Title: RNA 3'-terminal phosphate cyclase (RTCA), Bos taurus [Q2HJ88]

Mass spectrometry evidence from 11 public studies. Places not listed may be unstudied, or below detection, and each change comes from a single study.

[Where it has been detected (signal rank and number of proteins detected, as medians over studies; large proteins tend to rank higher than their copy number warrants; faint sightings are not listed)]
embryo  no. 800 of 1700 (1 study)
myoblasts  no. 1400 of 4800 (1 study)
blastocyst  no. 1000 of 2200 (2 studies, 650 to 1400)
granulosa cells  no. 1500 of 4100 (1 study)
MDBK cells  no. 1500 of 3100 (1 study)
anterior pituitary  no. 1700 of 3800 (1 study)
MDBK cells (Bos taurus with Caprine alphaherpesvirus 1)  no. 1500 of 3100 (1 study)
kidney  no. 2000 of 5200 (1 study)
8-12 cell embryo  no. 1100 of 1600 (1 study)
rumen epithelium  no. 2000 of 3000 (1 study)
arcuate nucleus  no. 2500 of 4300 (1 study)

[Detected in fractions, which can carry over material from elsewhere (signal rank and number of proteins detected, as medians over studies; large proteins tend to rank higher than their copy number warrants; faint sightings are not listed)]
lens cortex, insoluble fraction  no. 320 of 1200 (1 study)

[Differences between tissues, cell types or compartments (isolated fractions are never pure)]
outer cortex region 1 vs outer cortex region 2 [insoluble fraction of lens cortex fiber cells from bovine lenses]: 2-fold lower (n=4)
outer cortex region 2 vs inner cortex [insoluble fraction of lens cortex fiber cells from bovine lenses]: 1.9-fold higher (n=4)